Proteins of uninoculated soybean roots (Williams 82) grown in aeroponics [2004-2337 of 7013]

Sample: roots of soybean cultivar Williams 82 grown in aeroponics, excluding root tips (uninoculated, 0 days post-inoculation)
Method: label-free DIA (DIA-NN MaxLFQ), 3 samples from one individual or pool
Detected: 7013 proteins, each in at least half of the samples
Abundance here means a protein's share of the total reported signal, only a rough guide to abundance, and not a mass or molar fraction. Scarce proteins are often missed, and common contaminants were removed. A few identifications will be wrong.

Rank	Gene or accession	Protein	Amount (ppm)
2004	LOC100807532	NAD(P)H dehydrogenase (quinone)	82
2005	LOC100788585	threonine synthase	82
2006	LOC100804545	Inosine/uridine-preferring nucleoside hydrolase domain-containing protein	82
2007	LOC100306458	SKP1-like protein	81
2008	A0A0R0G4U4	Uncharacterized protein	81
2009	I1JRB4	ACB domain-containing protein	81
2010	LOC100816245	SAP domain-containing protein	81
2011	LOC100791299	Peptidase A1 domain-containing protein	81
2012	GSTIR	TIR-NBS-LRR type disease resistance protein	81
2013	GLYMA_05G176300	Ras-related protein Rab11A	81
2014	LOC100802962	Receptor-like serine/threonine-protein kinase	81
2015	C6TCR7	Protein disulfide isomerase family protein	81
2016	GLYMA_18G299700	Uncharacterized protein	81
2017	C6T5C6	Bifunctional inhibitor/plant lipid transfer protein/seed storage helical domain-containing protein	81
2018	LOC100527838	Large ribosomal subunit protein uL2 C-terminal domain-containing protein	81
2019	LOC100786464	Delta(3)-Delta(2)-enoyl-CoA isomerase	81
2020	LOC100804820	Myosin-17-like	81
2021	I1JHN5	Cytochrome b-c1 complex subunit 8	81
2022	LOC100170733	alanine--glyoxylate transaminase	81
2023	GLYMA_12G134800	Phytocyanin domain-containing protein	81
2024	LOC100779769	tRNA-binding domain-containing protein	81
2025	GLYMA_11G122700	Uncharacterized protein	81
2026	C6TAQ9	Haloacid dehalogenase-like hydrolase domain-containing protein 3	81
2027	LOC547725	Branched-chain-amino-acid aminotransferase-like protein 1	81
2028	LOC100789421	Uncharacterized protein	81
2029	LOC100798293	acetylornithine transaminase	81
2030	GLYMA_20G211200	Pyruvate kinase	81
2031	LOC100776165	Xyloglucan endotransglucosylase/hydrolase	81
2032	LOC100806783	Uncharacterized protein	80
2033	I1M368	Probable bifunctional methylthioribulose-1-phosphate dehydratase/enolase-phosphatase E1	80
2034	LOC100305546	Cytochrome b5 heme-binding domain-containing protein	80
2035	I1JV68	Argininosuccinate lyase	80
2036	LOC100788278	Methanethiol oxidase	80
2037	LOC100527775	Uncharacterized protein	80
2038	GLYMA_15G108400	Lactoylglutathione lyase	80
2039	GLYMA_11G091800	Zinc finger CHCC-type domain-containing protein	80
2040	LOC100791446	NAC-A/B domain-containing protein	80
2041	LOC100778785	Dihydrolipoamide acetyltransferase component of pyruvate dehydrogenase complex	80
2042	TSA	tryptophan synthase	80
2043	LOC100791527	Protein transport protein SEC23	80
2044	C6T0C5	Transcription elongation factor SPT4 homolog	80
2045	LOC100809120	3-deoxy-8-phosphooctulonate synthase	80
2046	GLYMA_07G083700	Nucleoside phosphorylase domain-containing protein	80
2047	LOC100814404	MPN domain-containing protein	80
2048	LOC100800241	COP9 signalosome complex subunit 3	79
2049	LOC100799097	CSC1-like protein ERD4	79
2050	GLYMA_05G171400	DNA damage-binding protein 1	79
2051	GLYMA_11G082700	Amino acid transporter transmembrane domain-containing protein	79
2052	LOC100786132	RRM domain-containing protein	79
2053	GLYMA_18G024700	Multiple inositol polyphosphate phosphatase 1	79
2054	LOC100793028	Chorismate mutase	79
2055	GLYMA_12G224800	Proton pump-interactor 1	79
2056	GLYMA_15G087200	PdxS/SNZ N-terminal domain-containing protein	79
2057	LOC100786086	Thioredoxin reductase	79
2058	LOC100793883	ATP-dependent 6-phosphofructokinase	79
2059	GLYMA_20G117100	glutamine--tRNA ligase	79
2060	LOC100817263	Dirigent protein	79
2061	LOC100782585	ATP-dependent Clp protease proteolytic subunit	79
2062	LOC100807276	Phosphoribosyl-AMP cyclohydrolase domain-containing protein	79
2063	LOC100794216	Major facilitator superfamily (MFS) profile domain-containing protein	79
2064	GLYMA_03G110200	Uncharacterized protein	79
2065	ALDH3H4	Aldehyde dehydrogenase	79
2066	LOC100804747	Lipid-binding serum glycoprotein C-terminal domain-containing protein	79
2067	LOC100787194	tryptophan--tRNA ligase	79
2068	LOC100820541	Uncharacterized protein	79
2069	LOC100793799	NEDD8-activating enzyme E1 regulatory subunit	79
2070	LOC100499923	Uncharacterized protein	79
2071	LOC100792444	Maf-like protein	79
2072	A0A0R4J326	histidinol-phosphatase	79
2073	LOC100780914	Cytochrome b5 heme-binding domain-containing protein	79
2074	I1K0W1	ATP-dependent Clp protease proteolytic subunit	79
2075	clpP	ATP-dependent Clp protease proteolytic subunit	79
2076	LOC100788418	Eukaryotic translation initiation factor 3 subunit E	78
2077	LOC100798053	Sulfurtransferase	78
2078	LOC100800870	Methyltransferase type 11 domain-containing protein	78
2079	GLYMA_13G194000	Ribosome-recycling factor, chloroplastic	78
2080	LOC100802600	Coatomer subunit alpha	78
2081	LOC100804856	Insulin-degrading enzyme-like 1, peroxisomal	78
2082	LOC100819345	Import inner membrane translocase subunit	78
2083	I1JBE2	RNA helicase	78
2084	LOC100802215	Glycosyltransferase	78
2085	K7MEB1	methionine S-methyltransferase	78
2086	GLYMA_07G050300	Aspergillus nuclease S1	78
2087	GLYMA_17G021400	Inosine/uridine-preferring nucleoside hydrolase domain-containing protein	78
2088	LOC100790764	assimilatory sulfite reductase (ferredoxin)	78
2089	LOC100781382	DUF3456 domain-containing protein	78
2090	LOC100526873	NADH dehydrogenase [ubiquinone] iron-sulfur protein 4, mitochondrial	78
2091	GLYMA_09G278600	VHS domain-containing protein	78
2092	LOC100777447	cysteine--tRNA ligase	78
2093	LOC100789438	Uncharacterized protein	78
2094	LOC100816876	UDP-N-acetylglucosamine diphosphorylase	78
2095	LOC100794483	Bacterial surface antigen (D15) domain-containing protein	78
2096	LOC100306359	U6 snRNA-associated Sm-like protein LSm5	78
2097	LOC100794049	Carbohydrate-binding-like fold protein	78
2098	LOC100780916	dolichyl-diphosphooligosaccharide--protein glycotransferase	78
2099	GLYMA_04G183400	Uncharacterized protein	78
2100	LOC100809101	Uncharacterized protein	78
2101	I1JBG2	Cytochrome c oxidase subunit 5C	77
2102	GLYMA_03G146100	Activator of Hsp90 ATPase AHSA1-like N-terminal domain-containing protein	77
2103	A0A0R0FFH5	Glucose-6-phosphate 1-dehydrogenase	77
2104	TUFA	Elongation factor Tu, chloroplastic	77
2105	I1JGK9	40S ribosomal protein S17	77
2106	LOC100792702	Importin N-terminal domain-containing protein	77
2107	I1N7P3	Ribulose-phosphate 3-epimerase	77
2108	GLYMA_19G154100	Glutathione peroxidase	77
2109	LOC100799214	Phosphatidylinositol-3,4,5-trisphosphate 3-phosphatase	77
2110	LOC100305930	Ferredoxin thioredoxin reductase alpha chain domain-containing protein	77
2111	LOC100816859	non-specific serine/threonine protein kinase	77
2112	LOC100803728	V-type proton ATPase subunit C	77
2113	LOC100802977	Protein RCC2 homolog	77
2114	LOC100785844	DNA-directed RNA polymerase subunit	77
2115	LOC100780976	Transmembrane 9 superfamily member	77
2116	I1JRN4	Serine/threonine-protein kinase BSK1-like TPR repeats domain-containing protein	77
2117	GLYMA_01G245600	DNAJ-containing protein X-domain domain-containing protein	77
2118	GLYMA_05G043300	Protein-L-isoaspartate O-methyltransferase	77
2119	LOC100306181	Uncharacterized protein	77
2120	LOC100784196	Glycoside hydrolase family 19 catalytic domain-containing protein	77
2121	LOC100812544	AB hydrolase-1 domain-containing protein	77
2122	GLYMA_01G245700	J domain-containing protein	76
2123	LOC100800054	Dihydroorotate dehydrogenase (quinone), mitochondrial	76
2124	I1LMV4	Lipoyl-binding domain-containing protein	76
2125	LOC100814757	aspartate-semialdehyde dehydrogenase	76
2126	LOC100804294	RRM domain-containing protein	76
2127	LOC100790915	AAA+ ATPase domain-containing protein	76
2128	LOC100778815	Coatomer subunit delta	76
2129	LOC100789052	Association with the SNF1 complex (ASC) domain-containing protein	76
2130	GLYMA_20G015400	Carboxypeptidase	76
2131	LOC100499670	VAMP-like protein YKT61	76
2132	GLYMA_13G214600	Acyl carrier protein	76
2133	GLYMA_03G205500	D-lactate dehydrogenase (cytochrome)	76
2134	GLYMA_09G151900	Embryo-specific protein ATS3B	76
2135	GLYMA_17G109500	Uncharacterized protein	76
2136	GLYMA_08G087100	Thioredoxin domain-containing protein	76
2137	LOC100817481	Amidohydrolase-related domain-containing protein	76
2138	LOC100793187	Late embryogenesis abundant protein LEA-2 subgroup domain-containing protein	76
2139	LOC100808599	Anaphase-promoting complex subunit 4 WD40 domain-containing protein	76
2140	TEFS1	Elongation factor 1-alpha	76
2141	LOC100305985	Gamma-glutamylcyclotransferase	76
2142	GLYMA_07G258600	Sugar phosphate transporter domain-containing protein	76
2143	GLYMA_15G008800	Embryo-specific protein 3	76
2144	LOC100811995	Uncharacterized protein	76
2145	C6T2H2	40S ribosomal protein S7	75
2146	I1JMH3	ribose-phosphate diphosphokinase	75
2147	LOC100806646	Alpha-1,4 glucan phosphorylase	75
2148	LOC100818488	Protein kinase domain-containing protein	75
2149	LOC100806939	tyrosine--tRNA ligase	75
2150	copz1	Coatomer subunit zeta	75
2151	LOC100781568	NADPH--cytochrome P450 reductase	75
2152	I1MQR1	GOLD domain-containing protein	75
2153	LOC100170756	Uncharacterized protein	75
2154	LOC100779615	ABC transporter domain-containing protein	75
2155	GLYMA_11G161800	Peroxidase	75
2156	LOC100776048	Serine/threonine-protein phosphatase	75
2157	A0A0R0HMK4	Phosphatidylinositol-specific phospholipase C X domain-containing protein	75
2158	LOC100781504	Coatomer subunit alpha	75
2159	LOC100791491	Uncharacterized protein	75
2160	LOC100795694	Dynamin-related protein 1C	75
2161	LOC100812604	indole-3-acetaldehyde oxidase	75
2162	LOC100800253	Nucleoside phosphorylase domain-containing protein	75
2163	I1KG51	Exocyst component Exo84 C-terminal domain-containing protein	75
2164	GY2	Glycinin G2	75
2165	GLYMA_02G252200	Cucumisin	75
2166	LOC100786124	Pectinesterase	75
2167	LOC100793194	Adenylyl cyclase-associated protein	75
2168	LOC100812958	PCI domain-containing protein	75
2169	LOC100814812	Proteasome activator subunit 4	75
2170	GLYMA_01G187700	Caffeoyl-CoA O-methyltransferase	75
2171	LOC100775883	RRM domain-containing protein	75
2172	LOC100820246	Cytosolic Fe-S cluster assembly factor NBP35	74
2173	LOC100819271	TBCC domain-containing protein 1	74
2174	GLYMA_15G008400	C2 domain-containing protein	74
2175	LOC100791778	PDIL7	74
2176	LOC100785169	Arf-GAP domain-containing protein	74
2177	LOC100808739	EF-hand domain-containing protein	74
2178	LOC100793920	Vesicle tethering protein Uso1/P115-like head domain-containing protein	74
2179	LOC100499963	Ribosomal eL28/Mak16 domain-containing protein	74
2180	I1NGP9	RRM domain-containing protein	74
2181	LOC100817203	Dolichyl-diphosphooligosaccharide--protein glycosyltransferase subunit 1	74
2182	LOC100779713	Nicalin	74
2183	C6THA9	UDP-glucuronate decarboxylase	74
2184	I1M296	CTLH domain-containing protein	74
2185	LOC100776975	EF-hand domain-containing protein	74
2186	K7LBP9	Fibronectin type III-like domain-containing protein	74
2187	GLYMA_16G018300	Pyruvate dehydrogenase E1 component subunit alpha	74
2188	LOC100306098	RNA polymerase subunit H/Rpb5 C-terminal domain-containing protein	74
2189	LOC100780970	sterol 3beta-glucosyltransferase	74
2190	LOC100803189	peptidylprolyl isomerase	74
2191	LOC100813473	Dienelactone hydrolase domain-containing protein	74
2192	LOC100789914	PPM-type phosphatase domain-containing protein	74
2193	GLYMA_01G241000	Cysteine-rich receptor-like protein kinase 10	73
2194	LOC100798184	Tyrosinase copper-binding domain-containing protein	73
2195	A0A0R0KDL4	protein-serine/threonine phosphatase	73
2196	LOC100777060	leucine--tRNA ligase	73
2197	A0A0R0EX89	K Homology domain-containing protein	73
2198	LOC100780006	Protein ROOT HAIR DEFECTIVE 3 homolog	73
2199	GLYMA_06G166300	E2 ubiquitin-conjugating enzyme	73
2200	A0A0R0HDX9	Isopropylmalate dehydrogenase-like domain-containing protein	73
2201	GLYMA_09G080100	CMP/dCMP-type deaminase domain-containing protein	73
2202	LOC100782080	WPP domain-containing protein	73
2203	LOC100802743	Caleosin	73
2204	HOP1	Hsp70-Hsp90 organizing protein 1	73
2205	GLYMA_08G252600	UBR-type domain-containing protein	73
2206	LOC100780154	Uncharacterized protein	73
2207	LOC100814057	Complex 1 LYR protein domain-containing protein	73
2208	A0A0R0HVZ4	Exocyst subunit Exo70 family protein	73
2209	LOC100791692	Plasma membrane ATPase	73
2210	GLYMA_11G061000	Tetratricopeptide SHNi-TPR domain-containing protein	73
2211	LOC100820430	Exocyst complex component Sec10	73
2212	LOC100787949	Uncharacterized protein	73
2213	A0A0R0F8V1	Transcription factor CBF/NF-Y/archaeal histone domain-containing protein	73
2214	LOC100783611	Ubiquitin-like domain-containing protein	73
2215	GLYMA_U043500	H15 domain-containing protein	73
2216	GLYMA_01G014400	NAD(P)-binding domain-containing protein	73
2217	GLYMA_17G066400	ADP-ribosylation factor-like protein 1	73
2218	ifs1	Isoflavone synthase	73
2219	GLYMA_02G269600	Protein kinase domain-containing protein	73
2220	LOC100814913	Secretory carrier-associated membrane protein	72
2221	LOC100777651	methylcrotonoyl-CoA carboxylase	72
2222	LOC100807745	Transcription factor	72
2223	LOC100801378	Indole-3-acetic acid-amido synthetase GH3.6	72
2224	LOC100793862	Reticulon-like protein	72
2225	LOC100803331	Strictosidine synthase conserved region domain-containing protein	72
2226	LOC100305473	Ribosomal protein L15	72
2227	LOC100786561	Cullin family profile domain-containing protein	72
2228	PTS1	Pterocarpan synthase 1	72
2229	LOC100807226	DJ-1/PfpI domain-containing protein	72
2230	LOC100795043	Peptidase C14 caspase domain-containing protein	72
2231	LOC100809869	Rab-GAP TBC domain-containing protein	72
2232	LOC100778665	Intron-binding protein aquarius	72
2233	LOC100803887	Aminotransferase class I/classII domain-containing protein	72
2234	GLYMA_15G088000	Heat shock 70 kDa protein	72
2235	GLYMA_16G101200	GRAM domain-containing protein	72
2236	GLYMA_06G020700	Methyltransferase	72
2237	LOC100527885	Fe2OG dioxygenase domain-containing protein	72
2238	GLYMA_04G227200	Peroxidase	71
2239	LOC100793405	Enoyl reductase (ER) domain-containing protein	71
2240	LOC100779244	RRM domain-containing protein	71
2241	LOC100170738	alanine--glyoxylate transaminase	71
2242	LOC100801507	hydroxymethylglutaryl-CoA lyase	71
2243	LOC100784721	Nop domain-containing protein	71
2244	LOC100785880	Clustered mitochondria protein homolog	71
2245	LOC100802915	Secoisolariciresinol dehydrogenase	71
2246	LOC100780671	ADP/ATP translocase	71
2247	LOC100811407	non-specific serine/threonine protein kinase	71
2248	SGF14Q	14-3-3 domain-containing protein	71
2249	GLYMA_13G248100	Ubiquitin thioesterase	71
2250	C6T2G9	Thioredoxin domain-containing protein	71
2251	GLYMA_16G046500	40S ribosomal protein S27	71
2252	LOC100800518	NADH:ubiquinone reductase (non-electrogenic)	71
2253	LOC100798786	Uncharacterized protein	71
2254	GLYMA_14G201700	Peroxidase	71
2255	LOC100789337	Uncharacterized protein	71
2256	GLYMA_10G293800	formate--tetrahydrofolate ligase	71
2257	A0A0R0EK76	Alpha-mannosidase	71
2258	LOC100811634	Peroxidase	71
2259	LOC100818422	Serine-threonine kinase receptor-associated protein	71
2260	GLYMA_18G076600	FAS1 domain-containing protein	71
2261	GLYMA_07G041100	Exocyst subunit Exo70 family protein	71
2262	LOC100814236	Phosphoribosyltransferase domain-containing protein	71
2263	GLYMA_15G019200	ABC transporter domain-containing protein	71
2264	A0A0R0I8J4	Uncharacterized protein	71
2265	I1KN28	Uncharacterized protein	70
2266	GLYMA_08G104300	RW1-like protein	70
2267	LOC100789468	Inositol-1,4,5-trisphosphate 5-phosphatase	70
2268	GLYMA_04G028500	Thioredoxin domain-containing protein	70
2269	I1MEK5	40S ribosomal protein S6	70
2270	GLYMA_14G038200	Cysteine proteinase inhibitor	70
2271	LOC100500691	4-hydroxy-4-methyl-2-oxoglutarate aldolase	70
2272	GLYMA_11G099300	50S ribosomal protein L12, chloroplastic	70
2273	LOC100798544	inorganic diphosphatase	70
2274	GLYMA_03G242900	Superoxide dismutase	70
2275	LOC100787481	Ubiquitin carboxyl-terminal hydrolase	70
2276	LOC100800653	RRM domain-containing protein	70
2277	GLYMA_07G060800	Copper ion binding	70
2278	LOC100305550	Ribosomal protein	70
2279	GLYMA_17G098000	UBC core domain-containing protein	70
2280	LOC100796868	non-specific serine/threonine protein kinase	70
2281	LOC100804350	Peroxidase	70
2282	LOC547873	Peroxidase	70
2283	C6T8S2	U2A'/phosphoprotein 32 family A C-terminal domain-containing protein	70
2284	LOC100819162	Delta(3)-Delta(2)-enoyl-CoA isomerase	70
2285	SOD1	Superoxide dismutase [Cu-Zn]	70
2286	LOC100790031	Uncharacterized protein	70
2287	LOC100794736	Splicing factor 3A subunit 1	70
2288	LOC100799213	NAD-dependent epimerase/dehydratase domain-containing protein	70
2289	GLYMA_18G286200	Beta-hexosaminidase	70
2290	A0A0R0I3M6	Dynein light chain	69
2291	LOC100797023	fructokinase	69
2292	LOC100809547	Arginine biosynthesis bifunctional protein ArgJ, chloroplastic	69
2293	A0A0R0F3P0	eIF-2B GDP-GTP exchange factor subunit alpha	69
2294	LOC100810923	Monocopper oxidase-like protein SKS1	69
2295	I1N0I7	t-SNARE coiled-coil homology domain-containing protein	69
2296	GLYMA_04G196800	CBS domain-containing protein	69
2297	LOC100819595	ATP-grasp domain-containing protein	69
2298	LOC100794495	Uncharacterized protein	69
2299	LOC100778732	Amidase domain-containing protein	69
2300	LOC100788988	Peptidase C1A papain C-terminal domain-containing protein	69
2301	GLYMA_19G236500	Signal peptidase complex subunit 3	69
2302	LOC100794511	Annexin	69
2303	LOC100527215	Glu S.griseus protease inhibitor	69
2304	GLYMA_18G220600	NAD-dependent epimerase/dehydratase domain-containing protein	69
2305	GLYMA_08G164100	IMP dehydrogenase/GMP reductase domain-containing protein	69
2306	A0A0R0J3X4	Macrophage migration inhibitory factor	69
2307	GLYMA_16G066200	Succinate dehydrogenase [ubiquinone] iron-sulfur subunit, mitochondrial	69
2308	I1KYK8	Cellulose synthase-like protein E1	69
2309	K7M8Y1	Coatomer subunit beta'	69
2310	LOC100811794	mannan endo-1,4-beta-mannosidase	68
2311	LOC100791368	Amino acid transporter transmembrane domain-containing protein	68
2312	A0A0R0KNH5	Carboxypeptidase	68
2313	LOC100806172	Phytocyanin domain-containing protein	68
2314	LOC100527890	PH domain-containing protein	68
2315	LOC100813864	Mago nashi-like protein	68
2316	LOC100814371	NADH dehydrogenase [ubiquinone] 1 alpha subcomplex subunit 6	68
2317	LOC100799569	Uncharacterized protein	68
2318	LOC100790260	MHD domain-containing protein	68
2319	LOC100780644	Pyruvate kinase	68
2320	LOC100812911	DC-UbP/UBTD2 N-terminal domain-containing protein	68
2321	LOC100301882	Thaumatin-like protein	68
2322	LOC100784651	Clathrin heavy chain	68
2323	LOC100785356	Large ribosomal subunit protein uL6 N-terminal domain-containing protein	68
2324	A0A0R0HW97	Dihydrolipoamide acetyltransferase component of pyruvate dehydrogenase complex	68
2325	LOC100793701	Ubiquitin thioesterase OTU	68
2326	C6TC78	Derlin	68
2327	GLYMA_17G045500	PCI domain-containing protein	68
2328	LOC100811603	Anion-transporting ATPase-like domain-containing protein	68
2329	LOC100777586	Methyltransferase PMT26	68
2330	LOC100776726	Uncharacterized protein	68
2331	LOC100787285	Uncharacterized protein	68
2332	GLYMA_12G226100	protein-serine/threonine phosphatase	67
2333	LOC100807722	NADP-dependent oxidoreductase domain-containing protein	67
2334	GLYMA_10G292900	CN hydrolase domain-containing protein	67
2335	CDPK	Calcium dependent protein kinase	67
2336	LOC100799142	UDP-glucose 6-dehydrogenase	67
2337	I1L2Q5	Outer envelope pore protein 24, chloroplastic	67